**levy, Levy, isoform A, Drosophila melanogaster [Q9W1N3]**

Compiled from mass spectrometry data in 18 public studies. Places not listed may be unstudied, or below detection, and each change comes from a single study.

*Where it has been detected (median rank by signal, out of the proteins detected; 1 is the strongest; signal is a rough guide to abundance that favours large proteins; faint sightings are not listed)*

flight muscle [no. 98 of 2200 (1 study)]
head [no. 160 of 5300 (3 studies, 120 to 380)]
prepupa [no. 410 of 6900 (1 study)]
whole body [no. 310 of 3100 (3 studies, 95 to 370)]
female reproductive tract [no. 270 of 1700 (1 study)]
testis [no. 720 of 5700 (1 study)]
larva [no. 1200 of 5100 (2 studies, 420 to 1900)]
male accessory gland [no. 700 of 1500 (1 study)]
midgut [no. 910 of 1400 (1 study)]
S2R+ cells [no. 2600 of 4200 (1 study)]

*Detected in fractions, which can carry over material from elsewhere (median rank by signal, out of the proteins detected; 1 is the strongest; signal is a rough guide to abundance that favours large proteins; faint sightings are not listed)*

embryo, nucleus [no. 220 of 3600 (1 study)]
Kc167 cells, nucleus [no. 340 of 3600 (1 study)]
brain, mitochondria [no. 390 of 2000 (1 study)]
S2 cells, lipid droplets [no. 960 of 4100 (1 study)]
L2-4 cells, membranes [no. 1100 of 3900 (1 study)]

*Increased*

Drosophila S2R+ cells | Fl(2)d knockdown vs lacZ control knockdown | 1.7x (n=4)

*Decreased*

indirect flight muscles of adult Drosophila melanogaster | salm knockdown vs wild type | 3x (n=2)
whole third instar Drosophila melanogaster larvae | POLγ exonuclease-deficient mtDNA mutator vs tamas wild-type control | 2.2x (n=4)

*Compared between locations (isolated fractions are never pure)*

Drosophila melanogaster | jump muscle vs flight muscle | 10x lower (n=2)